Macaca mulatta GGH folate gamma-glutamyl hydrolase

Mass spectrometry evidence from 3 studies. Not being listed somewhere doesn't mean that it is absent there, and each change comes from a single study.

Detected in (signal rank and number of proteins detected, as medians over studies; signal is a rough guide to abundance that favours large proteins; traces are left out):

* adrenal gland: rank 910 of 7100 (1 study)
* kidney: rank 1300 of 5900 (1 study)
* cerebrospinal fluid: rank 480 of 750 (1 study)
* liver: rank 1500 of 4900 (1 study)
* spleen: rank 1900 of 6400 (1 study)
* pituitary gland: rank 2600 of 7200 (1 study)
* skin of back: rank 2300 of 5300 (1 study)
* ovary: rank 2300 of 4400 (1 study)
* thyroid gland: rank 2700 of 5000 (1 study)
* frontal pole: rank 3200 of 6000 (1 study)
* hippocampus: rank 3200 of 5800 (1 study)
* cecum: rank 3500 of 6500 (1 study)
* duodenum: rank 3300 of 5900 (1 study)
* hypothalamus: rank 3500 of 6100 (1 study)
* supramarginal gyrus: rank 3600 of 6200 (1 study)
* pancreas: rank 3500 of 5300 (1 study)
* superior temporal gyrus: rank 3800 of 6000 (1 study)

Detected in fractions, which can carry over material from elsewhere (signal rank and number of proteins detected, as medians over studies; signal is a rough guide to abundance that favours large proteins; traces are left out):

* amniotic fluid, depleted of abundant proteins: rank 370 of 1300 (1 study)